Title: FCER1G High affinity immunoglobulin epsilon receptor subunit gamma in Sus scrofa

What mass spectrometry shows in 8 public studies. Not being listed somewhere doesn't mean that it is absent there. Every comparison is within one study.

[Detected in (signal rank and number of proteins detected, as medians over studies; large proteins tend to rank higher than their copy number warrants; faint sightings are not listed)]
- monocyte-derived macrophages — #45 of 170 (1 study)
- monocyte-derived macrophages (Sus scrofa with Suid alphaherpesvirus 1) — #57 of 200 (1 study)
- lung — #420 of 4600 (1 study)
- lung — #1400 of 6100 (1 study)
- peripheral blood mononuclear cells — #1100 of 2800 (1 study)
- blood plasma — #670 of 1000 (1 study)
- liver — #1900 of 5600 (1 study)
- endometrium — #2900 of 5100 (1 study)

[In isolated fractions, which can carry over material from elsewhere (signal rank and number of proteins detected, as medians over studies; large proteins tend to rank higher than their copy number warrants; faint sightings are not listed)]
- gastric parietal cells, tubulovesicles — #690 of 2400 (1 study)

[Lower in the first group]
- endpoint after lavage and harmful ventilation vs before injury — lung biopsies of anaesthetised Yorkshire pigs — 4.7× (n=2)
- African swine fever virus infection (24 h) vs mock infection — monocyte-derived macrophages differentiated in culture from blood of domestic pigs — 7.1× (n=3)